Arabidopsis thaliana TUBB7, Tubulin beta-7 chain [P29515]

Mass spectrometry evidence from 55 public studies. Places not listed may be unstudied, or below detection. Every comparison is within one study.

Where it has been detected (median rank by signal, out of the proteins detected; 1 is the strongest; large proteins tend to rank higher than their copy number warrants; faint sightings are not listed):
cell suspension culture | no. 34 of 4800 (1 study)
mature pollen | no. 300 of 3700 (1 study)
shoot | no. 370 of 4100 (6 studies, 120 to 2800)
rosette | no. 420 of 3100 (4 studies, 100 to 840)
seedling (Arabidopsis thaliana with Actinacidiphila cocklensis) | no. 390 of 2400 (1 study)
seedling (Arabidopsis thaliana with Actinacidiphila bryophytorum) | no. 400 of 2400 (1 study)
root | no. 600 of 4800 (7 studies, 110 to 2200)
cultured cells | no. 550 of 3500 (3 studies, 490 to 660)
embryo | no. 490 of 1900 (1 study)
leaf | no. 700 of 2600 (10 studies, middle half 560 to 1200)
seedling | no. 960 of 4300 (15 studies, middle half 650 to 1600)
seed | no. 1600 of 7800 (1 study)
whole plant | no. 1200 of 4800 (4 studies, 240 to 2000)
dry seed | no. 1400 of 2800 (1 study)

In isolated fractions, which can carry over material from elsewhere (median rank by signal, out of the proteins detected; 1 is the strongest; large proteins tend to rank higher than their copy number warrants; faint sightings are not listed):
cell suspension culture, soluble fraction | no. 160 of 6000 (1 study)
cultured cells, clathrin-coated vesicles | no. 160 of 3400 (1 study)
inflorescence, nuclei-enriched extract | no. 260 of 3200 (1 study)
leaf, Golgi apparatus | no. 170 of 730 (1 study)
hypocotyl, cytosol | no. 330 of 1700 (1 study)
root, plasma membrane | no. 740 of 4800 (1 study)
chloroplasts | no. 900 of 3700 (1 study)
seed, monosomes | no. 1400 of 6300 (1 study)
seed, polysomes | no. 1800 of 6400 (1 study)

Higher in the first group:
YFP-AFP2 overexpression vs dwa1 dwa2 double mutant, both in dwa1 dwa2 background, in dry seeds of Arabidopsis thaliana: 2.1× (n=3)
imbibed (48 h) vs freshly harvested seeds, polysomal fraction, in seeds of Arabidopsis thaliana accession Col-0: 5.3× (n=3)

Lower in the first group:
combined high light and chilling stress (72 h) vs control conditions, in Col-0, in rosette leaves of Arabidopsis thaliana Col-0 plants: 1.6× (n=3)
Cvi-0 vs Col-0, imbibed seeds, monosomal fraction, in seeds of Arabidopsis thaliana accession Cvi-0 vs seeds of Arabidopsis thaliana accession Col-0: 2.5× (n=3)
Cvi-0 vs Col-0, imbibed seeds, polysomal fraction, in seeds of Arabidopsis thaliana accession Cvi-0 vs seeds of Arabidopsis thaliana accession Col-0: 6.2× (n=3)
24 h white light vs 0 h (etiolated), in whole seedlings of Arabidopsis thaliana Col-0 grown 3 days in the dark: 1.7× (n=3)
150 mM NaCl for 2 days vs untreated, in Col-0, in seedlings of Arabidopsis thaliana Col-0: 2.1× (n=3)